# Glycine max C6TAQ9, Haloacid dehalogenase-like hydrolase domain-containing protein 3

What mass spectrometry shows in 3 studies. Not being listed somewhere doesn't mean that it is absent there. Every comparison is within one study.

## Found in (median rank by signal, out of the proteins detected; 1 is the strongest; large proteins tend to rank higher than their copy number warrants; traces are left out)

* seed | no. 1800 of 3500 (1 study)
* alternative protein food | no. 2200 of 4300 (1 study)
* leaf | no. 3600 of 7200 (1 study)